SQLE Squalene epoxidase in Bos taurus

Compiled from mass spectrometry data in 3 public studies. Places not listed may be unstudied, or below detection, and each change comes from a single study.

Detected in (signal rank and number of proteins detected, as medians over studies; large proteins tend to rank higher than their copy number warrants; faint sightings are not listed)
  myoblasts [rank 660 of 4800 (1 study)]
  MDBK cells [rank 1400 of 3100 (1 study)]
  MDBK cells (Bos taurus with Caprine alphaherpesvirus 1) [rank 1500 of 3100 (1 study)]
  granulosa cells [rank 2200 of 4100 (1 study)]

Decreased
  conventional differentiation medium vs undifferentiated myoblasts in myoblast medium [primary bovine myoblast lines derived from skeletal muscle and expanded in culture]: 1.8x (n=2)